**EGM_21179 pyridoxal 5-phosphate synthase, Macaca fascicularis**

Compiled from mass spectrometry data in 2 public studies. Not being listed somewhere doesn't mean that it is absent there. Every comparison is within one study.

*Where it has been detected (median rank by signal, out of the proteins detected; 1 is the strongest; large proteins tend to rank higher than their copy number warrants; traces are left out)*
- spinal cord: rank 700 of 5200 (1 study)
- liver: rank 920 of 4300 (1 study)
- cerebral cortex: rank 1100 of 5300 (1 study)